TFEB Transcription factor EB in Gallus gallus

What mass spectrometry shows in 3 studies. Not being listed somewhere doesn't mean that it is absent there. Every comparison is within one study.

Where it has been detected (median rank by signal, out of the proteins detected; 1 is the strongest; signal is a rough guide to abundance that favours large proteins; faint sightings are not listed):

- DT40 cells [no. 960 of 6100 (1 study)]
- bursa of Fabricius (Gallus gallus with Reticuloendotheliosis virus) [no. 3200 of 5600 (1 study)]

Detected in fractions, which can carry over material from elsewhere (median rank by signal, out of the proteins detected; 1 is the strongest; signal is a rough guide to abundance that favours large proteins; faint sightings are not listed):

- DT40 cells, chromatin [no. 1000 of 4200 (1 study)]